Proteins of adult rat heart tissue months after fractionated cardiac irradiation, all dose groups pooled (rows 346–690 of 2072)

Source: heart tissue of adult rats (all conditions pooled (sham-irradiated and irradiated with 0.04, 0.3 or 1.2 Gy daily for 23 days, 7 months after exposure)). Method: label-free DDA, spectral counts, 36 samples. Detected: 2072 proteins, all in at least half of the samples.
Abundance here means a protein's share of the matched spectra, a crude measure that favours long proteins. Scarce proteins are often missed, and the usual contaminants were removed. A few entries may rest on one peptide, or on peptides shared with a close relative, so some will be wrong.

346. Mlip [A0A096MJS3]: 0.064%
347. Slc25a13 [F1LZW6]: 0.064%, found in 34 of 36
348. Btf3 [Q5U3Y8]: 0.063%
349. Pdlim1 [P52944]: 0.063%
350. Dnpep [Q4V8H5]: 0.063%
351. Hprt1 [P27605]: 0.063%
352. Hnrnpab [Q9QX81]: 0.062%
353. Ugp2 [A0A0G2K542]: 0.062%
354. Dbnl [Q9JHL4]: 0.062%
355. H2ac25 [Q4FZT6]: 0.062%, found in 31 of 36
356. Idh3g [Q5XIJ3]: 0.062%, found in 35 of 36
357. Rcsd1 [A0A0G2K7I4]: 0.061%
358. Gpx1 [P04041]: 0.061%
359. Ndufa4 [B2RZD6]: 0.061%
360. Sncg [A0A0G2K0T6]: 0.06%
361. Aldh4a1 [A0A0G2JVM0]: 0.06%
362. Kng1 [P08934]: 0.06%
363. Mylk3 [E9PT87]: 0.06%
364. Opa1 [Q2TA68]: 0.06%
365. Dctn2 [A0A0G2JUC7]: 0.06%
366. Cavin4 [B1PRL5]: 0.06%
367. Jph2 [Q2PS20]: 0.059%
368. Svil [F1M155]: 0.059%
369. Hspb2 [O35878]: 0.059%
370. Dync1h1 [M0R9X8]: 0.059%, found in 32 of 36
371. Tln2 [D3ZA84]: 0.059%, found in 34 of 36
372. Timm13 [P62076]: 0.059%
373. A1bg [Q9EPH1]: 0.058%
374. Ckap4 [D3ZH41]: 0.058%
375. Aldh7a1 [Q64057]: 0.058%, found in 35 of 36
376. Rps21 [A0A0G2JXC3]: 0.058%
377. Lrpap1 [Q99068]: 0.058%
378. Uqcrh [Q5M9I5]: 0.057%
379. Anp32a [F7EL36]: 0.057%
380. Anxa11 [Q5XI77]: 0.057%
381. Prdx1l1 [A0A0G2K3Z9]: 0.056%
382. Prob1 [F1M6Z4]: 0.056%
383. Cat [P04762]: 0.056%
384. Tpm2 [P58775]: 0.056%, found in 35 of 36
385. Ctsd [Q6P6T6]: 0.056%, found in 35 of 36
386. Eci2 [Q5XIC0]: 0.056%
387. Pln [P61016]: 0.055%
388. Mavs [Q66HG9]: 0.055%
389. Kif5b [Q2PQA9]: 0.055%
390. Timm10 [P62074]: 0.055%
391. Ndufa12 [F1LXA0]: 0.055%
392. Ahsg [F1LM19]: 0.055%
393. Iars2 [A0A0G2K261]: 0.054%, found in 35 of 36
394. Samm50 [Q6AXV4]: 0.054%, found in 35 of 36
395. Eif5a [Q3T1J1]: 0.054%
396. Lifr [G3V7K2]: 0.054%
397. Tnks1bp1 [D3ZF26]: 0.054%
398. Hsp90b1 [Q66HD0]: 0.054%, found in 35 of 36
399. Anxa3 [P14669]: 0.053%
400. Nap1l4 [A0A0H2UHZ2]: 0.053%
401. Tjp1 [A0A0G2K2P5]: 0.053%
402. Golga4 [A0A0G2JUE4]: 0.053%
403. Aldh9a1 [A0A0G2JSI1]: 0.053%, found in 35 of 36
404. Rpl4 [Q6P3V9]: 0.052%
405. Ptgr2 [Q5BK81]: 0.052%, found in 35 of 36
406. Synpo [A0A0H2UHQ9]: 0.052%
407. Timm44 [O35094]: 0.052%
408. Crat [Q704S8]: 0.052%
409. Mmut [D3ZKG1]: 0.052%
410. Rplp2 [P02401]: 0.052%
411. Marcks [F1LMW7]: 0.051%
412. Vapb [Q9Z269]: 0.051%
413. Ndufb9 [B2RYW3]: 0.051%
414. Cobll1 [F1M124]: 0.051%
415. Limch1 [F1M392]: 0.051%
416. Fus [Q5PQK2]: 0.051%, found in 35 of 36
417. Ubqln2 [D4AA63]: 0.051%
418. Itgb1 [A0A0G2JSK5]: 0.051%
419. Dsg2 [F1LYX9]: 0.05%
420. Gcsh [Q5I0P2]: 0.05%
421. Ociad1 [Q5XIG4]: 0.05%
422. Ndufa6 [D4A3V2]: 0.05%, found in 35 of 36
423. Mtdh [Q9Z1W6]: 0.049%
424. Synpo2 [D4A702]: 0.049%
425. Ndufb11 [D4A7L4]: 0.049%
426. Cald1 [A0A0G2JTV2]: 0.049%
427. Ndufb4 [F1LPG5]: 0.049%, found in 35 of 36
428. Rad23b [Q4KMA2]: 0.049%
429. Ndufa5 [Q63362]: 0.049%
430. Cdv3 [Q5XIM5]: 0.049%
431. Btf3l4 [D4A3I4]: 0.049%
432. Lonp1 [Q924S5]: 0.048%, found in 35 of 36
433. Gys1 [A2RRU1]: 0.048%, found in 35 of 36
434. Set [A0A0G2JSU3]: 0.048%
435. Eif4b [Q5RKG9]: 0.048%
436. Atp5f1d [G3V7Y3]: 0.047%
437. Epb41l2 [D3ZM69]: 0.047%
438. Hdgf [F1LPC7]: 0.047%
439. Mecp2 [A0A0G2JWK2]: 0.047%
440. Cox8b [P16221]: 0.047%
441. LOC108348074 [F1LPD0]: 0.047%
442. Ndufb6 [D3ZZ21]: 0.047%, found in 35 of 36
443. Nsfl1c [A0A0G2K911]: 0.047%
444. Aco1 [G3V6S2]: 0.046%, found in 31 of 36
445. Eif3j [A0JPM9]: 0.046%
446. Pdcd5 [D4ADF5]: 0.046%
447. Atp1b1 [P07340]: 0.046%
448. Pdk1 [Q63065]: 0.046%, found in 35 of 36
449. Gda [Q9JKB7]: 0.046%, found in 35 of 36
450. Cfl1 [P45592]: 0.046%
451. Mvp [Q62667]: 0.045%, found in 35 of 36
452. Cttn [A0A0G2JZ13]: 0.045%
453. Ywhaz [A0A0G2JV65]: 0.045%
454. Tppp3 [Q5PPN5]: 0.045%
455. LOC100362366 [D3ZFA8]: 0.045%
456. Pgm5 [D3ZVR9]: 0.045%, found in 34 of 36
457. Lamb2 [P15800]: 0.045%
458. Nucb1 [Q63083]: 0.045%
459. Ndufa2 [D3ZS58]: 0.045%
460. Lzic [Q5PQN7]: 0.045%
461. Klhl41 [Q9ER30]: 0.045%, found in 33 of 36
462. Lamb1 [D3ZQN7]: 0.045%
463. Prdx2 [A0A0G2JSH9]: 0.044%
464. Tpd52l1 [Q499Q2]: 0.044%
465. Lmnb1 [G3V7U4]: 0.044%
466. Canx [P35565]: 0.044%
467. Rpl17 [P24049]: 0.044%
468. Crip2 [P36201]: 0.044%
469. Mlycd [Q920F5]: 0.044%, found in 35 of 36
470. Aldh5a1 [P51650]: 0.044%, found in 35 of 36
471. Wdr1 [Q5RKI0]: 0.043%, found in 35 of 36
472. Ehd4 [Q8R3Z7]: 0.043%
473. Ywhag [P61983]: 0.043%
474. Gdi2 [P50399]: 0.043%, found in 35 of 36
475. H1-0 [P43278]: 0.043%
476. Tuba4a [Q5XIF6]: 0.043%, found in 35 of 36
477. Smyd1 [D4A3D2]: 0.043%, found in 34 of 36
478. Numa1 [F1LW91]: 0.043%
479. Ripor2 [Q7TP54]: 0.042%, found in 28 of 36
480. Ppia [P10111]: 0.042%
481. P11517 (Hemoglobin subunit beta-2): 0.042%
482. Eif4a2 [Q5RKI1]: 0.042%, found in 34 of 36
483. Ttn [D4A8Y1]: 0.042%
484. Afg3l2 [F1LN92]: 0.042%, found in 32 of 36
485. Anxa1 [P07150]: 0.041%
486. Mmrn2 [D4ABX6]: 0.041%
487. Hnrnpa3 [Q6URK4]: 0.041%, found in 34 of 36
488. Rps3 [P62909]: 0.041%
489. Dysf [A0A0G2K7B6]: 0.041%, found in 33 of 36
490. Mt-nd4 [P05508]: 0.041%, found in 34 of 36
491. Ddt [P80254]: 0.041%
492. Tbca [Q6PEC1]: 0.04%
493. Tmf1 [A0A0G2JZ48]: 0.04%, found in 34 of 36
494. Actn4 [A0A0G2K013]: 0.04%, found in 34 of 36
495. Pfn1 [P62963]: 0.04%, found in 35 of 36
496. Trap1 [Q5XHZ0]: 0.04%, found in 35 of 36
497. Akr1c15 [D3ZF77]: 0.04%, found in 35 of 36
498. LOC108349606 [D3ZU22]: 0.04%, found in 34 of 36
499. Flna [C0JPT7]: 0.04%, found in 34 of 36
500. Map1 [P01048]: 0.04%
501. Psmd2 [Q4FZT9]: 0.04%, found in 34 of 36
502. Rplp0 [P19945]: 0.04%, found in 35 of 36
503. Lum [P51886]: 0.04%
504. Cyb5r3 [P20070]: 0.04%, found in 34 of 36
505. Lgals1 [P11762]: 0.04%, found in 35 of 36
506. Ppa2 [D4A830]: 0.04%
507. Ndufc2 [Q5PQZ9]: 0.04%, found in 35 of 36
508. Gprin3 [D3ZF21]: 0.04%
509. Bcat2 [O35854]: 0.04%, found in 35 of 36
510. Slc25a20 [P97521]: 0.039%, found in 33 of 36
511. Ak2 [A0A0G2JSG6]: 0.039%, found in 35 of 36
512. Pacsin2 [Q9QY17]: 0.039%
513. Washc2 [Q80X08]: 0.039%, found in 26 of 36
514. Slmap [B5DF63]: 0.039%
515. Cavin3 [Q9Z1H9]: 0.039%
516. Rpl7 [P05426]: 0.039%
517. Ndufab1 [D3ZF13]: 0.039%
518. Hmgb2 [P52925]: 0.039%
519. Pfdn2 [B0BN18]: 0.039%
520. Pc [A0A0G2JTL5]: 0.039%, found in 30 of 36
521. Hist1h1c [A0A0G2K654]: 0.039%
522. Cct5 [Q68FQ0]: 0.039%, found in 35 of 36
523. Ppp1r3a [D3ZM60]: 0.038%, found in 35 of 36
524. G3bp1 [D3ZYS7]: 0.038%
525. Yap1 [Q2EJA0]: 0.038%
526. Kyat3 [Q58FK9]: 0.038%
527. Synm [A0A096MK54]: 0.038%, found in 35 of 36
528. Hint1 [P62959]: 0.038%
529. Pdia6 [A0A0G2JSZ5]: 0.038%
530. Cct4 [Q7TPB1]: 0.038%, found in 34 of 36
531. Msrb3 [D4A650]: 0.038%
532. Kpnb1 [F2Z3Q8]: 0.038%, found in 34 of 36
533. Hnrnpd [Q9JJ54]: 0.038%
534. D3Z874 (Uncharacterized protein): 0.037%
535. L2hgdh [D3ZVS2]: 0.037%, found in 33 of 36
536. Macrod1 [Q8K4G6]: 0.037%
537. Hyou1 [Q63617]: 0.037%
538. Scp2 [P11915]: 0.037%
539. Bckdhb [A0A0A0MXW1]: 0.037%, found in 35 of 36
540. Sh3bgr [D3ZU20]: 0.037%
541. Auh [F1LU71]: 0.037%, found in 35 of 36
542. Glo1 [Q6P7Q4]: 0.037%
543. Cbr1 [P47727]: 0.037%, found in 33 of 36
544. Dnm1l [O35303]: 0.037%, found in 34 of 36
545. Cct8 [D4ACB8]: 0.037%, found in 31 of 36
546. Ahcy [P10760]: 0.037%, found in 33 of 36
547. Itih3 [D3ZBS2]: 0.037%
548. Clint1 [Q6DGF2]: 0.037%
549. Map1b [P15205]: 0.037%
550. Vcan [Q9ERB4]: 0.036%
551. Gpc1 [Q6P7Q2]: 0.036%, found in 35 of 36
552. Mrrf [Q5RKI9]: 0.036%
553. Gja1 [P08050]: 0.036%
554. Aak1 [F1LRI7]: 0.036%, found in 35 of 36
555. Cct6a [Q3MHS9]: 0.036%
556. Bola1 [Q06C60]: 0.036%
557. Map7d1 [D4A644]: 0.036%
558. Ndufs7 [Q5RJN0]: 0.036%
559. Ablim1 [A0A0G2JW01]: 0.036%
560. Ndufs5 [B5DEL8]: 0.036%
561. Alpl [A0A0G2K0X8]: 0.036%
562. Tfam [Q91ZW1]: 0.036%
563. Matr3 [A0A0G2JSR7]: 0.036%
564. Palm [Q920Q0]: 0.035%, found in 35 of 36
565. Smtn [D4ABA5]: 0.035%
566. Safb [O88453]: 0.035%
567. Mtus1 [B1A2U8]: 0.035%
568. RGD1311703 [G3V8R0]: 0.035%
569. Fubp1 [Q32PX7]: 0.035%
570. Eef1b2 [A6IPG1]: 0.035%
571. Ptgr1 [P97584]: 0.034%
572. Echdc2 [D3ZIL6]: 0.034%, found in 34 of 36
573. Ndufb3 [D4A4P3]: 0.034%, found in 30 of 36
574. Cox6a1 [P10818]: 0.034%, found in 35 of 36
575. Eef1d [Q68FR9]: 0.034%
576. Iscu [B2RZ79]: 0.034%
577. Pnpo [O88794]: 0.034%
578. Nid1 [F1LM84]: 0.034%, found in 34 of 36
579. Ywhah [P68511]: 0.034%
580. Tppp [D3ZQL7]: 0.034%
581. Mtch2 [A0A0G2K459]: 0.034%, found in 34 of 36
582. Zyx [D4A7U1]: 0.034%
583. Uqcr10 [A0A0G2K8Q8]: 0.034%
584. Eef1g [Q68FR6]: 0.034%
585. Rpl6 [P21533]: 0.034%, found in 34 of 36
586. Tcp1 [P28480]: 0.033%, found in 32 of 36
587. Efhd2 [Q4FZY0]: 0.033%
588. Fahd2a [B2RYW9]: 0.033%, found in 35 of 36
589. Grpel1 [P97576]: 0.033%
590. Psmd1 [G3V8B6]: 0.033%, found in 34 of 36
591. Hhatl [D4A9P9]: 0.033%, found in 35 of 36
592. Tcea1 [Q4KLL0]: 0.033%
593. Slc25a5 [Q09073]: 0.032%
594. Alpk3 [D3ZH28]: 0.032%
595. Afm [P36953]: 0.032%, found in 34 of 36
596. Rps3a [P49242]: 0.032%, found in 35 of 36
597. Khsrp [M0R961]: 0.032%
598. Erc1 [A0A0G2JYT1]: 0.032%, found in 35 of 36
599. LOC108348118 [A0A0G2JUW8]: 0.032%
600. RGD1564606 [F1LT35]: 0.032%
601. Gcdh [D3ZT90]: 0.032%, found in 34 of 36
602. Suox [Q07116]: 0.032%, found in 30 of 36
603. Prelp [Q9EQP5]: 0.032%, found in 35 of 36
604. Vps35 [G3V8A5]: 0.032%, found in 34 of 36
605. Mpc2 [P38718]: 0.032%, found in 35 of 36
606. Serpinb6a [Q6P9U0]: 0.032%, found in 35 of 36
607. Ndufb5 [D4A565]: 0.032%
608. Fetub [Q9QX79]: 0.031%
609. Gpsm1 [Q9R080]: 0.031%
610. Eif2s2 [Q6P685]: 0.031%, found in 35 of 36
611. Tpt1 [P63029]: 0.031%
612. Cfi [A0A0G2K135]: 0.031%, found in 35 of 36
613. Sgca [D3ZDQ9]: 0.031%, found in 35 of 36
614. Cct2 [Q5XIM9]: 0.031%, found in 35 of 36
615. Hspa1a [P0DMW0]: 0.031%, found in 35 of 36
616. Add1 [D3ZZ99]: 0.031%
617. Gnai2 [P04897]: 0.031%, found in 35 of 36
618. Rps18l5 [D3ZM33]: 0.031%
619. Hmgn5 [M0R5F8]: 0.031%
620. Mt-nd5 [P11661]: 0.031%
621. Mrps31 [B0BN56]: 0.031%
622. Clybl [Q5I0K3]: 0.03%
623. Arhgdia [Q5XI73]: 0.03%, found in 35 of 36
624. Pacsin3 [G3V9N7]: 0.03%
625. Akap1 [D4A9M6]: 0.03%
626. Isoc2b [M0RAK2]: 0.03%, found in 34 of 36
627. Tst [P24329]: 0.03%, found in 35 of 36
628. Abca8a [D3ZCF8]: 0.03%, found in 31 of 36
629. Cct3 [Q6P502]: 0.03%, found in 32 of 36
630. Pfdn6 [Q6MGC4]: 0.03%
631. Plec [A0A0G2K1J5]: 0.03%, found in 35 of 36
632. Gpd1 [O35077]: 0.03%, found in 35 of 36
633. Ehbp1l1 [A0A0G2K6R8]: 0.03%, found in 35 of 36
634. Nde1 [Q9ES39]: 0.03%, found in 34 of 36
635. Lap3 [Q68FS4]: 0.03%, found in 35 of 36
636. Psma7 [A0A0G2K0W9]: 0.03%, found in 34 of 36
637. Ensa [P60841]: 0.03%
638. Rpl18 [P12001]: 0.03%
639. Psmc3 [Q6P6U2]: 0.03%
640. Tkt [P50137]: 0.03%, found in 35 of 36
641. Tubb5 [P69897]: 0.03%, found in 32 of 36
642. Vamp3 [P63025]: 0.03%
643. Prkar2a [P12368]: 0.03%, found in 34 of 36
644. Dnaja4 [Q4QR73]: 0.03%
645. Mrpl40 [P83565]: 0.03%
646. Rpsa [P38983]: 0.03%, found in 35 of 36
647. Spag9 [E9PSJ4]: 0.03%
648. Rpl5 [P09895]: 0.03%, found in 35 of 36
649. Fam136a [B0BN94]: 0.029%
650. Tagln [A0A0G2JWK7]: 0.029%
651. C4a [A0A0G2JV52]: 0.029%, found in 25 of 36
652. Ccdc141 [D3ZEY0]: 0.029%
653. LOC100363782 [G3V6H0]: 0.029%, found in 35 of 36
654. Cav2 [Q2IBC5]: 0.029%
655. P20767 (Ig lambda-2 chain C region): 0.029%
656. Pyroxd2 [Q68FT3]: 0.029%, found in 35 of 36
657. Apoo [M0R7G4]: 0.029%
658. Oat [P04182]: 0.029%, found in 33 of 36
659. Sf3b2 [D3ZMS1]: 0.029%
660. Ywhab [P35213]: 0.029%, found in 35 of 36
661. Synpo2l [D3ZZ68]: 0.029%
662. Arf3 [P61206]: 0.029%, found in 31 of 36
663. Aldh1a1 [P51647]: 0.029%, found in 32 of 36
664. Hist2h3c2 [D3ZJ08]: 0.029%, found in 30 of 36
665. Chmp5 [Q4QQV8]: 0.029%, found in 35 of 36
666. Bcam [Q9ESS6]: 0.029%, found in 35 of 36
667. Ywhaq [P68255]: 0.028%, found in 35 of 36
668. Alyref [D3ZXH7]: 0.028%
669. Pgrmc2 [Q5XIU9]: 0.028%
670. Hsd17b4 [P97852]: 0.028%, found in 31 of 36
671. Erp29 [P52555]: 0.028%
672. Prkaca [P27791]: 0.028%, found in 34 of 36
673. Slc8a1 [Q01728]: 0.028%, found in 35 of 36
674. Gfm1 [Q07803]: 0.028%, found in 32 of 36
675. Psmb2 [P40307]: 0.028%
676. Ranbp1 [D4A2G9]: 0.028%
677. Vars1 [Q04462]: 0.028%, found in 33 of 36
678. Eif3a [Q1JU68]: 0.028%
679. Mpst [P97532]: 0.028%, found in 34 of 36
680. Bola3 [D3ZT98]: 0.028%
681. Hist2h2ab [D3ZWE0]: 0.028%
682. Apool [Q5U1W6]: 0.028%
683. Psmd9 [G3V9P0]: 0.028%
684. Nol3 [Q62881]: 0.028%
685. Vnn1 [Q4KLZ0]: 0.028%
686. Cd2ap [F1LRS8]: 0.028%
687. Cltb [P08082]: 0.028%
688. Col1a1 [P02454]: 0.028%
689. Gstz1 [P57113]: 0.028%, found in 34 of 36
690. Psmb1 [P18421]: 0.028%, found in 34 of 36